glmS Glutamine--fructose-6-phosphate aminotransferase [isomerizing] in Methanococcus maripaludis

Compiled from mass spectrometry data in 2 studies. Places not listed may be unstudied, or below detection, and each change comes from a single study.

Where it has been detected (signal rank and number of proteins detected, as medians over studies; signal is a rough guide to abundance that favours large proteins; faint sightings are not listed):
  cultured cells	rank 520 of 1200 (2 studies, 440 to 610)
  cultured cells (Methanococcus maripaludis with Desulfovibrio vulgaris)	rank 1500 of 3000 (1 study)

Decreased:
  syntrophic coculture of Methanococcus maripaludis and Desulfovibrio vulgaris | HR2 coculture sample 1000 vs ancestral coculture | 2.1x (n=5)